# Chlamydomonas reinhardtii Axonemal Dynein Heavy Chain 7 aka Cre14.g627576.t1.1 (DHC7)

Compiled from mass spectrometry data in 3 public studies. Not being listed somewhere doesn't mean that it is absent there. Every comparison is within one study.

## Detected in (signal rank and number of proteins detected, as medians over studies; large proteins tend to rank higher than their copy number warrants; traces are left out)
  cultured cells [#1900 of 3500 (1 study)]

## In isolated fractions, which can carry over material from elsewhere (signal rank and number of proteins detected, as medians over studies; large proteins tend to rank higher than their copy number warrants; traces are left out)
  flagella, membrane and matrix [#100 of 560 (1 study)]
  cilia [#170 of 940 (1 study)]